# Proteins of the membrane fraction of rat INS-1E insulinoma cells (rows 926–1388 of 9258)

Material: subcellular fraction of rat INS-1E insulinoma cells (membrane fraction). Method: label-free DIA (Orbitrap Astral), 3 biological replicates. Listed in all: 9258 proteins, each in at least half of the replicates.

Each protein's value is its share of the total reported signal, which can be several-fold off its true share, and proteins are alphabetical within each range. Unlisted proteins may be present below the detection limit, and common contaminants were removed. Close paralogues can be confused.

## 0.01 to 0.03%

| symbol | name |
| --- | --- |
| Abhd12 | Lysophosphatidylserine lipase ABHD12 |
| Abhd16a | Phosphatidylserine lipase ABHD16A |
| Abhd17b | Alpha/beta hydrolase domain-containing protein 17B |
| Acadm | Medium-chain specific acyl-CoA dehydrogenase, mitochondrial |
| Acot13 | Acyl-CoA thioesterase 13 |
| Acot9 | Acyl-CoA thioesterase 9 |
| Acp2 | Lysosomal acid phosphatase |
| Acsl5 | Long-chain-fatty-acid--CoA ligase 5 |
| Acsl6 | Long-chain-fatty-acid--CoA ligase 6 |
| Add2 | Adducin 2 |
| Aldh9a1 | 4-trimethylaminobutyraldehyde dehydrogenase |
| Alg5 | Dolichyl-phosphate beta-glucosyltransferase |
| Alkbh7 | Alpha-ketoglutarate-dependent dioxygenase alkB homolog 7, mitochondrial |
| Ankh | ANKH inorganic pyrophosphate transport regulator |
| Ano10 | Anoctamin |
| Anp32b | Acidic leucine-rich nuclear phosphoprotein 32 family member B |
| Ap1b1 | AP complex subunit beta |
| Ap1g1 | AP-1 complex subunit gamma |
| Ap1m1 | AP-1 complex subunit mu-1 |
| Ap2a2 | AP-2 complex subunit alpha-2 |
| Ap3d1 | AP-3 complex subunit delta-1 |
| Ap3m1 | Adaptor related protein complex 3 subunit mu 1 |
| Apmap | Adipocyte plasma membrane-associated protein |
| Aqr | RNA helicase aquarius |
| Arfgap3 | ADP-ribosylation factor GTPase-activating protein 3 |
| Arl6ip1 | ADP-ribosylation factor like GTPase 6 interacting protein 1 |
| Armc10 | Armadillo repeat-containing protein 10 |
| Atad3a | ATPase family AAA domain-containing protein 3A |
| Atad5 | ATPase family AAA domain-containing protein 5 |
| Atp1a3 | Sodium/potassium-transporting ATPase subunit alpha |
| Atp2b1 | Calcium-transporting ATPase |
| Atp2b2 | Calcium-transporting ATPase |
| Atp5f1c | ATP synthase F(1) complex subunit gamma, mitochondrial |
| Atp6ap2 | Renin receptor |
| Atp6v1h | V-type proton ATPase subunit H |
| Atp9a | Phospholipid-transporting ATPase |
| Atpaf2 | ATP synthase mitochondrial F1 complex assembly factor 2 |
| Atxn2l | Ataxin 2-like |
| B4galt4 | Beta-1,4-galactosyltransferase 4 |
| Baiap2 | BAR/IMD domain-containing adapter protein 2 |
| Bcl2l13 | Bcl2-like 13 |
| Bfar | Bifunctional apoptosis regulator |
| Brd4 | Bromodomain containing 4 |
| Bri3bp | Bri3 binding protein |
| Bsg | Basigin |
| Btf3l4 | Transcription factor BTF3 |
| C2cd5 | C2 calcium-dependent domain containing 5 |
| Camk2g | calcium/calmodulin-dependent protein kinase |
| Cbx1 | Chromobox 1 |
| Cd200 | OX-2 membrane glycoprotein |
| Cd47 | Leukocyte surface antigen CD47 |
| Cdc42bpb | Serine/threonine-protein kinase MRCK beta |
| Cdc73 | Parafibromin |
| Cdh1 | Cadherin-1 |
| Cdk5rap3 | CDK5 regulatory subunit associated protein 3 |
| Cds2 | Phosphatidate cytidylyltransferase 2 |
| Celf1 | CUGBP, Elav-like family member 1 |
| Cep290 | Centrosomal protein 290 |
| Cers5 | Ceramide synthase 5 |
| Cggbp1 | CGG triplet repeat binding protein 1 |
| Chchd3 | Coiled-coil-helix-coiled-coil-helix domain containing 3 |
| Chd6 | Chromodomain helicase DNA binding protein 6 |
| Cirbp | Cold-inducible RNA-binding protein |
| Ckap5 | Cytoskeleton-associated protein 5 |
| Clasp1 | Cytoplasmic linker associated protein 1 |
| Clpp | ATP-dependent Clp protease proteolytic subunit |
| Cmss1 | Protein CMSS1 |
| Cmtr1 | Cap-specific mRNA (nucleoside-2'-O-)-methyltransferase 1 |
| Cnot3 | CCR4-NOT transcription complex, subunit 3 |
| Cnot9 | CCR4-NOT transcription complex subunit 9 |
| Coa3 | Cytochrome c oxidase assembly factor 3 |
| Commd2 | COMM domain containing 2 |
| Creld1 | Protein disulfide isomerase Creld1 |
| Creld2 | Protein disulfide isomerase Creld2 |
| Crmp1 | Dihydropyrimidinase-related protein 1 |
| Csde1 | Cold shock domain-containing protein E1 |
| Csnk1a1 | Casein kinase I isoform alpha |
| Cst6 | Cystatin E/M |
| Ctnnd1 | Catenin delta 1 |
| Ctr9 | RNA polymerase-associated protein CTR9 homolog |
| Cux1 | Homeobox protein cut-like |
| Cyb5r1 | NADH-cytochrome b5 reductase 1 |
| Cyp51a1 | Lanosterol 14-alpha demethylase |
| Dap3 | Small ribosomal subunit protein mS29 |
| Ddx18 | ATP-dependent RNA helicase |
| Ddx39a | ATP-dependent RNA helicase DDX39A |
| Ddx47 | RNA helicase |
| Decr1 | 2,4-dienoyl-CoA reductase [(3E)-enoyl-CoA-producing], mitochondrial |
| Decr2 | Peroxisomal 2,4-dienoyl-CoA reductase [(3E)-enoyl-CoA-producing] |
| Dguok | Deoxyguanosine kinase |
| Dhrsx | Polyprenol dehydrogenase |
| Dhx15 | RNA helicase |
| Dhx29 | ATP-dependent RNA helicase DHX29 |
| Dld | Dihydrolipoyl dehydrogenase, mitochondrial |
| Dnaja3 | DnaJ homolog subfamily A member 3, mitochondrial |
| Dnajc10 | DnaJ homolog subfamily C member 10 |
| Dnajc19 | Mitochondrial import inner membrane translocase subunit TIM14 |
| Drg2 | Developmentally-regulated GTP-binding protein 2 |
| Dst | Dystonin |
| Dynll2 | Dynein light chain 2, cytoplasmic |
| Echs1 | Enoyl-CoA hydratase, mitochondrial |
| Eci2 | Enoyl-CoA delta isomerase 2 |
| Edf1 | Endothelial differentiation-related factor 1 |
| Eif2a | Eukaryotic translation initiation factor 2A |
| Eif3j | Eukaryotic translation initiation factor 3 subunit J |
| Eif5 | Eukaryotic translation initiation factor 5 |
| Elavl1 | ELAV-like protein 1 |
| Emc3 | ER membrane protein complex subunit 3 |
| Emc4 | ER membrane protein complex subunit 4 |
| Emc8 | ER membrane protein complex subunit 8 |
| Emd | Emerin |
| Endog | Endonuclease |
| Enpp2 | Autotaxin |
| Enpp3 | Ectonucleotide pyrophosphatase/phosphodiesterase family member 3 |
| Enpp5 | Ectonucleotide pyrophosphatase/phosphodiesterase family member 5 |
| Ergic2 | Endoplasmic reticulum-Golgi intermediate compartment protein |
| Erlec1 | Endoplasmic reticulum lectin |
| Erlin1 | Erlin-1 |
| Ermp1 | Endoplasmic reticulum metallopeptidase 1 |
| Esyt2 | Extended synaptotagmin-2 |
| Etf1 | Eukaryotic peptide chain release factor subunit 1 |
| Etfdh | Electron transfer flavoprotein-ubiquinone oxidoreductase, mitochondrial |
| Ezr | Ezrin |
| Fam120a | Family with sequence similarity 120 member A |
| Fam162a | Protein FAM162A |
| Fam241b | Family with sequence similarity 241 member B |
| Fam76b | Protein FAM76B |
| Fam91a1 | Fam91a1 protein |
| Far1 | Fatty acyl-CoA reductase |
| Fkbp3 | peptidylprolyl isomerase |
| Fkbp8 | Peptidyl-prolyl cis-trans isomerase FKBP8 |
| G3bp2 | G3BP stress granule assembly factor 2 |
| G6pc3 | Glucose-6-phosphatase 3 |
| Galnt14 | Polypeptide N-acetylgalactosaminyltransferase |
| Galnt2 | Polypeptide N-acetylgalactosaminyltransferase |
| Gdpd1 | Lysophospholipase D GDPD1 |
| Gemin5 | Gem-associated protein 5 |
| Get1 | Guided entry of tail-anchored proteins factor 1 |
| Gle1 | GLE1 RNA export mediator |
| Glrx2 | Glutaredoxin-2, mitochondrial |
| Gna11 | Guanine nucleotide-binding protein subunit alpha |
| Gna13 | Guanine nucleotide-binding protein subunit alpha-13 |
| Gnai3 | Guanine nucleotide-binding protein G(i) subunit alpha-3 |
| Gng12 | Guanine nucleotide-binding protein subunit gamma |
| Gng4 | Guanine nucleotide-binding protein subunit gamma |
| Gosr2 | Golgi SNAP receptor complex member 2 |
| Gprin1 | G protein-regulated inducer of neurite outgrowth 1 |
| Gprin3 | GPRIN family member 3 |
| Gramd2b | GRAM domain-containing protein 2B |
| Grsf1 | G-rich sequence factor 1 |
| Gstz1 | Maleylacetoacetate isomerase |
| Gucy2c | Guanylyl cyclase C |
| H2ac18 | Histone H2A type 2-A |
| H4c2 | Histone H4 |
| Hapln4 | Hyaluronan and proteoglycan link protein 4 |
| Hccs | Holocytochrome c-type synthase |
| Hdac3 | Histone deacetylase 3 |
| Hibadh | 3-hydroxyisobutyrate dehydrogenase, mitochondrial |
| Hmga1 | High mobility group protein HMG-I/HMG-Y |
| Hmgb1 | High mobility group protein B1 |
| Hmgb2 | High mobility group protein B2 |
| Hmgn2 | Non-histone chromosomal protein HMG-17 |
| Hmox2 | Heme oxygenase 2 |
| Hnrnpc | Heterogeneous nuclear ribonucleoprotein C |
| Hnrnph2 | Heterogeneous nuclear ribonucleoprotein H2 |
| Hnrnpll | Heterogeneous nuclear ribonucleoprotein L-like |
| Hnrnpul2 | Heterogeneous nuclear ribonucleoprotein U-like 2 |
| Hsdl2 | Hydroxysteroid dehydrogenase-like protein 2 |
| Htatsf1 | 17S U2 SnRNP complex component HTATSF1 |
| Iars2 | Isoleucine--tRNA ligase, mitochondrial |
| Ilf3 | Interleukin enhancer-binding factor 3 |
| Insrr | Insulin receptor-related protein |
| Ints3 | Integrator complex subunit 3 |
| Ints4 | Integrator complex subunit 4 |
| Ipo5 | Importin 5 |
| Irf2bp1 | Interferon regulatory factor 2 binding protein 1 |
| Itgb1 | Integrin beta |
| Itm2c | Integral membrane protein 2C |
| Itpr3 | Inositol 1,4,5-trisphosphate-gated calcium channel ITPR3 |
| Kat7 | Histone acetyltransferase |
| Kcnj11 | ATP-sensitive inward rectifier potassium channel 11 |
| Kgd4 | Alpha-ketoglutarate dehydrogenase subunit 4 |
| Kmt2c | [histone H3]-lysine(4) N-methyltransferase |
| Kpnb1 | Importin subunit beta-1 |
| Lad1 | Ladinin-1 |
| Larp1 | La ribonucleoprotein 1, translational regulator |
| Lgals3bp | Galectin-3-binding protein |
| Lnpep | Leucyl-cystinyl aminopeptidase |
| LOC120095536 | Protein FAM246A-like |
| Lpcat1 | Lysophosphatidylcholine acyltransferase 1 |
| Lsm12 | LSM12 homolog |
| Lsm14b | LSM family member 14B |
| Luc7l2 | RNA-binding protein Luc7-like |
| Lyn | Tyrosine-protein kinase Lyn |
| Lyrm4 | LYR motif containing 4 |
| M6pr | Cation-dependent mannose-6-phosphate receptor |
| Macf1 | Microtubule-actin crosslinking factor 1 |
| Macrod1 | Mono-ADP ribosylhydrolase 1 |
| Mal2 | Mal, T-cell differentiation protein 2 |
| Map1lc3a | Microtubule-associated protein 1 light chain 3 alpha |
| Map2 | Microtubule-associated protein |
| Mapre3 | Microtubule-associated protein RP/EB family member 3 |
| Mboat7 | Leukocyte receptor cluster member 4 |
| Mccc1 | Methylcrotonoyl-CoA carboxylase subunit alpha, mitochondrial |
| Mcfd2 | Multiple coagulation factor deficiency protein 2 homolog |
| Mcu | Calcium uniporter protein |
| Mecp2 | Methyl-CpG-binding protein 2 |
| Mgat4b | Alpha-1,3-mannosyl-glycoprotein 4-beta-N-acetylglucosaminyltransferase B |
| Mink1 | non-specific serine/threonine protein kinase |
| Mmgt1 | ER membrane protein complex subunit 5 |
| Mpc1 | Mitochondrial pyruvate carrier |
| Mpst | 3-mercaptopyruvate sulfurtransferase |
| Mrc2 | C-type mannose receptor 2 |
| Mrpl1 | Large ribosomal subunit protein uL1m |
| Mrpl11 | Large ribosomal subunit protein uL11m |
| Mrpl14 | Large ribosomal subunit protein uL14m |
| Mrpl4 | Large ribosomal subunit protein uL4m |
| Mrpl45 | Large ribosomal subunit protein mL45 |
| Mrpl47 | Large ribosomal subunit protein uL29m |
| Mrpl48 | Mitochondrial ribosomal protein L48 |
| Mrpl9 | Large ribosomal subunit protein bL9m |
| Mrps10 | Small ribosomal subunit protein uS10m |
| Mrps14 | Mitochondrial ribosomal protein S14 |
| Mrps17 | Mitochondrial ribosomal protein S17 |
| Mrps21 | Mitochondrial ribosomal protein S21 |
| Mrps22 | Mitochondrial ribosomal protein S22 |
| Mrps23 | Small ribosomal subunit protein mS23 |
| Mrps25 | Small ribosomal subunit protein mS25 |
| Mrps26 | Small ribosomal subunit protein mS26 |
| Mrps27 | Small ribosomal subunit protein mS27 |
| Mrps31 | Small ribosomal subunit protein mS31 |
| Mrps34 | SplA/ryanodine receptor domain and SOCS box containing 3 |
| Mrps35 | Mitochondrial ribosomal protein S35 |
| Mrps7 | Small ribosomal subunit protein uS7m |
| Mrps9 | Small ribosomal subunit protein uS9m |
| Mrrf | Ribosome-recycling factor, mitochondrial |
| Msh6 | DNA mismatch repair protein |
| Mt-co1 | Cytochrome c oxidase subunit 1 |
| Mt-nd1 | NADH-ubiquinone oxidoreductase chain 1 |
| Mt-nd2 | NADH-ubiquinone oxidoreductase chain 2 |
| Mt-nd4 | NADH-ubiquinone oxidoreductase chain 4 |
| Mt-nd5 | NADH-ubiquinone oxidoreductase chain 5 |
| Mtrex | Mtr4 exosome RNA helicase |
| Myef2 | Myelin expression factor 2 |
| Mylk | Myosin light chain kinase, smooth muscle |
| Naga | Alpha-N-acetylgalactosaminidase |
| Nap1l1 | Nucleosome assembly protein 1-like 1 |
| Napb | NSF attachment protein beta |
| Nat8f4 | N-acetyltransferase 8 (GCN5-related) family member 4 |
| Nbas | NBAS subunit of NRZ tethering complex |
| Ncam1 | Neural cell adhesion molecule 1 |
| Ncapd3 | Condensin-2 complex subunit D3 |
| Ncbp1 | Nuclear cap-binding protein subunit 1 |
| Ndufa12 | NADH dehydrogenase [ubiquinone] 1 alpha subcomplex subunit 12 |
| Ndufa5 | NADH dehydrogenase [ubiquinone] 1 alpha subcomplex subunit 5 |
| Ndufab1 | Acyl carrier protein |
| Ndufaf4 | NADH dehydrogenase [ubiquinone] 1 alpha subcomplex assembly factor 4 |
| Ndufb6 | NADH dehydrogenase [ubiquinone] 1 beta subcomplex subunit 6 |
| Ndufb7 | NADH dehydrogenase [ubiquinone] 1 beta subcomplex subunit 7 |
| Ndufb9 | NADH dehydrogenase [ubiquinone] 1 beta subcomplex subunit 9 |
| Ndufc2 | NADH dehydrogenase [ubiquinone] 1 subunit C2 |
| Ndufv2 | NADH dehydrogenase [ubiquinone] flavoprotein 2, mitochondrial |
| Ndufv3 | NADH:ubiquinone oxidoreductase subunit V3 |
| Nipsnap3a | Nipsnap homolog 3A (C. elegans) |
| Nme3 | Nucleoside diphosphate kinase |
| Npm3 | Nucleoplasmin-3 |
| Nt5dc3 | 5'-nucleotidase domain containing 3 |
| Nufip2 | Nuclear FMR1 interacting protein 2 |
| Ociad2 | OCIA domain containing 2 |
| Odr4 | Protein odr-4 homolog |
| Ogfod3 | 2-oxoglutarate and iron-dependent oxygenase domain-containing protein 3 |
| Orc4 | Origin recognition complex subunit 4 |
| Os9 | Protein OS-9 |
| Osbpl8 | Oxysterol-binding protein |
| Oxnad1 | Oxidoreductase NAD-binding domain-containing protein 1 |
| P16391 | RT1 class I histocompatibility antigen, AA alpha chain |
| Pax6 | Paired box protein Pax-6 |
| Pcdha11 | Cadherin-related neuronal receptor 11 |
| Pcdha6 | Cadherin-related neuronal receptor 6 |
| Pcna | Proliferating cell nuclear antigen |
| Pcyox1l | Pcyox1l protein |
| Pdhx | Dihydrolipoamide acetyltransferase component of pyruvate dehydrogenase complex |
| Phc2 | Polyhomeotic homolog 2 |
| Plgrkt | Plasminogen receptor (KT) |
| Pmpca | Mitochondrial-processing peptidase subunit alpha |
| Pnkp | Polynucleotide kinase 3'-phosphatase |
| Pnpla6 | Patatin-like phospholipase domain containing 6 |
| Pnpt1 | polyribonucleotide nucleotidyltransferase |
| Pofut2 | GDP-fucose protein O-fucosyltransferase 2 |
| Polr2e | DNA-directed RNA polymerases I, II, and III subunit RPABC1 |
| Ppm1l | Protein phosphatase, Mg2+/Mn2+ dependent, 1L |
| Ppp1cb | Serine/threonine-protein phosphatase PP1-beta catalytic subunit |
| Ppp2cb | Serine/threonine-protein phosphatase 2A catalytic subunit beta isoform |
| Ppt1 | Palmitoyl-protein thioesterase 1 |
| Praf2 | PRA1 family protein |
| Prc1 | Protein regulator of cytokinesis 1 |
| Prcp | Lysosomal Pro-X carboxypeptidase |
| Preb | Prolactin regulatory element-binding protein |
| Prelid1 | PRELI domain containing 1 |
| Prkaca | cAMP-dependent protein kinase catalytic subunit alpha |
| Prkra | Interferon-inducible double-stranded RNA-dependent protein kinase activator A |
| Prmt1 | type I protein arginine methyltransferase |
| Prpf8 | Pre-mRNA-processing-splicing factor 8 |
| Prps1l3 | Ribose-phosphate pyrophosphokinase 1 |
| Prps2 | Ribose-phosphate pyrophosphokinase 2 |
| Prrc2a | Proline-rich coiled-coil 2A |
| Psma1 | Proteasome subunit alpha type-1 |
| Psma6 | Proteasome subunit alpha type-6 |
| Psma7 | Proteasome subunit alpha type-7 |
| Psmc2 | 26S proteasome regulatory subunit 7 |
| Psmc4 | 26S proteasome regulatory subunit 6B |
| Psmc6 | 26S proteasome regulatory subunit 10B |
| Psmd11 | 26S proteasome non-ATPase regulatory subunit 11 |
| Psmd12 | 26S proteasome non-ATPase regulatory subunit 12 |
| Psmd13 | 26S proteasome non-ATPase regulatory subunit 13 |
| Psmd14 | Proteasome (Prosome, macropain) 26S subunit, non-ATPase, 14 |
| Psmd3 | 26S proteasome non-ATPase regulatory subunit 3 |
| Psmd6 | 26S proteasome non-ATPase regulatory subunit 6 |
| Psmd7 | Proteasome 26S subunit, non-ATPase 7 |
| Pspc1 | Paraspeckle component 1 |
| Ptbp3 | Polypyrimidine tract-binding protein 3 |
| Ptcd3 | Small ribosomal subunit protein mS39 |
| Ptges2 | Prostaglandin E synthase 2 |
| Puf60 | Poly(U)-binding-splicing factor PUF60 |
| Qsox2 | Sulfhydryl oxidase |
| Rab21 | Ras-related protein Rab-21 |
| Rab33b | small monomeric GTPase |
| Rab37 | small monomeric GTPase |
| Rab5b | small monomeric GTPase |
| Rab8a | Ras-related protein Rab-8A |
| Rab9b | small monomeric GTPase |
| Rad50 | DNA repair protein RAD50 |
| Rala | Ras-related protein Ral-A |
| Ralgapa2 | Ral GTPase-activating protein subunit alpha-2 |
| Raver1 | Ribonucleoprotein PTB-binding 1 |
| Rbbp4 | RB binding protein 4, chromatin remodeling factor like 1 |
| Rbm10 | RNA binding motif protein 10 |
| Rbmx | RNA-binding motif protein, X chromosome |
| Rcc2 | Protein RCC2 |
| Rcn2 | Reticulocalbin-2 |
| Recql | ATP-dependent DNA helicase |
| Reep6 | Receptor expression-enhancing protein 6 |
| Rer1 | Protein RER1 |
| Retsat | All-trans-retinol 13,14-reductase |
| Romo1 | Reactive oxygen species modulator 1 |
| Rps12 | 40S ribosomal protein S12 |
| Rps20 | Small ribosomal subunit protein uS10 |
| RT1-Aw2 | Class I histocompatibility antigen, Non-RT1.A alpha-1 chain |
| Ruvbl2 | RuvB-like helicase |
| Sar1a | small monomeric GTPase |
| Scarb2 | Lysosome membrane protein 2 |
| Scd2 | Stearoyl-CoA desaturase 2 |
| Scg2 | Secretogranin-2 |
| Scg5 | Neuroendocrine protein 7B2 |
| Scn3a | Sodium channel protein |
| Scpep1 | Retinoid-inducible serine carboxypeptidase |
| Scyl1 | N-terminal kinase-like protein |
| Sdhc | Succinate dehydrogenase cytochrome b560 subunit, mitochondrial |
| Sdhd | Succinate dehydrogenase [ubiquinone] cytochrome b small subunit, mitochondrial |
| Sec23b | Protein transport protein SEC23 |
| Sec24c | SEC24 homolog C, COPII coat complex component |
| Selenof | Selenoprotein F |
| Serinc3 | Serine incorporator 3 |
| Sf3a1 | Splicing factor 3A subunit 1 |
| Sf3a2 | Splicing factor 3A subunit 2 |
| Sf3a3 | Splicing factor 3a, subunit 3 |
| Sil1 | Nucleotide exchange factor SIL1 |
| Slc12a9 | Solute carrier family 12 member 9 |
| Slc25a53 | Mcart1l protein |
| Slc27a4 | Arachidonate--CoA ligase |
| Slc35b2 | Adenosine 3'-phospho 5'-phosphosulfate transporter 1 |
| Slc35e1 | Solute carrier family 35 member E1 |
| Slc35g2 | Solute carrier family 35 member G2 |
| Slc3a2 | Amino acid transporter heavy chain SLC3A2 |
| Slc7a14 | Solute carrier family 7, member 14 |
| Slc7a5 | Large neutral amino acids transporter small subunit 1 |
| Slirp | SRA stem-loop-interacting RNA-binding protein, mitochondrial |
| Slit2 | Slit guidance ligand 2 |
| Smarca4 | SWI/SNF related, matrix associated, actin dependent regulator of chromatin, subfamily a, member 4 |
| Smarcb1 | SWI/SNF-related matrix-associated actin-dependent regulator of chromatin subfamily B member 1 |
| Smarce1 | SWI/SNF-related matrix-associated actin-dependent regulator of chromatin subfamily E member 1 |
| Smc2 | Structural maintenance of chromosomes protein |
| Smg8 | Nonsense-mediated mRNA decay factor SMG8 |
| Smu1 | WD40 repeat-containing protein SMU1 |
| Snrnp200 | U5 small nuclear ribonucleoprotein 200 kDa helicase |
| Snrpa | U1 small nuclear ribonucleoprotein A |
| Snrpb2 | Small nuclear ribonucleoprotein polypeptide B2 |
| Snx27 | Sorting nexin-27 |
| Snx3 | Sorting nexin-3 |
| Sptbn4 | Spectrin, beta, non-erythrocytic 4 |
| Srbd1 | S1 RNA-binding domain-containing protein 1 |
| Srp19 | Signal recognition particle 19 kDa protein |
| Srp9 | Signal recognition particle 9 kDa protein |
| Srpk1 | SRSF protein kinase 1 |
| Srsf1 | Serine/arginine-rich splicing factor 1 |
| Srsf4 | Serine and arginine rich splicing factor 4 |
| Ssb | Small RNA binding exonuclease protection factor La |
| St13 | Hsc70-interacting protein |
| St3gal1 | CMP-N-acetylneuraminate-beta-galactosamide-alpha-2,3-sialyltransferase 1 |
| Stag2 | Cohesin subunit SA |
| Stim1 | Stromal interaction molecule 1 |
| Strap | Serine-threonine kinase receptor-associated protein |
| Supv3l1 | ATP-dependent RNA helicase SUPV3L1, mitochondrial |
| Syt7 | Synaptotagmin-7 |
| Tbl1x | TBL1X/Y related 1 |
| Tcof1 | Treacle ribosome biogenesis factor 1 |
| Them6 | Protein THEM6 |
| Thoc1 | THO complex subunit 1 |
| Thoc5 | THO complex subunit 5 |
| Tial1 | Nucleolysin TIAR |
| Timm21 | Mitochondrial import inner membrane translocase subunit Tim21 |
| Timm22 | Mitochondrial import inner membrane translocase subunit Tim22 |
| Timm23-ps8 | Mitochondrial import inner membrane translocase subunit TIM23 |
| Tmem120a | Transmembrane protein 120A |
| Tmem165 | Putative divalent cation/proton antiporter TMEM165 |
| Tmem223 | Transmembrane protein 223 |
| Tmem256 | Transmembrane protein 256 |
| Tmem97 | Sigma intracellular receptor 2 |
| Tmlhe | Trimethyllysine dioxygenase, mitochondrial |
| Tnik | non-specific serine/threonine protein kinase |
| Tns2 | Eukaryotic translation initiation factor 4B |
| Tomm20 | Mitochondrial import receptor subunit TOM20 homolog |
| Tomm40 | Translocase of outer mitochondrial membrane 40 |
| Tor1aip1 | Torsin-1A-interacting protein 1 |
| Tor2a | Torsin-2A |
| Tp53bp1 | TP53-binding protein 1 |
| Tp53i11 | Tumor protein p53-inducible protein 11 |
| Tpst2 | Protein-tyrosine sulfotransferase |
| Trnt1 | CCA tRNA nucleotidyltransferase 1, mitochondrial |
| Tsfm | Elongation factor Ts, mitochondrial |
| Tspan13 | Tetraspanin-13 |
| Tspan7 | Tetraspanin |
| Ttc21b | Tetratricopeptide repeat domain 21B |
| Tubal3 | Tubulin alpha chain |
| Tusc3 | Tumor suppressor candidate 3 |
| Txndc12 | Thioredoxin domain-containing protein 12 |
| Ufd1 | Ubiquitin recognition factor in ER-associated degradation protein 1 |
| Ufsp2 | Ufm1-specific protease 2 |
| Ugt1a6a | UDP-glucuronosyltransferase |
| Uqcc1 | Ubiquinol-cytochrome c reductase complex assembly factor 1 |
| Uqcc2 | Ubiquinol-cytochrome-c reductase complex assembly factor 2 |
| Uqcr10 | Complex III subunit 9 |
| Uqcrfs1 | Cytochrome b-c1 complex subunit Rieske, mitochondrial |
| Usp7 | Ubiquitin carboxyl-terminal hydrolase 7 |
| Vamp7 | Vesicle-associated membrane protein 7 |
| Vamp8 | Vesicle-associated membrane protein 8 |
| Vgf | Neurosecretory protein VGF |
| Vps11 | Vacuolar protein sorting-associated protein 11 homolog |
| Vps13a | Vacuolar protein sorting 13 homolog A |
| Vps26a | Vacuolar protein sorting-associated protein 26A |
| Vps29 | Vacuolar protein sorting-associated protein 29 |
| Vps33a | Vacuolar protein sorting-associated protein 33A |
| Vps45 | Vacuolar protein sorting-associated protein 45 |
| Vti1b | Vesicle transport through interaction with t-SNAREs homolog 1B |
| Washc5 | WASH complex subunit 5 |
| Wdr11 | WD repeat domain 11 |
| Xpo1 | Exportin-1 |
| Yif1b | Protein YIF1 |
| Yme1l1 | YME1-like 1 ATPase |
| Ywhah | 14-3-3 protein eta |
| Zdhhc13 | Palmitoyltransferase |
| Zfp622 | Cytoplasmic 60S subunit biogenesis factor ZNF622 |
| Znf148 | Zinc finger protein 148 |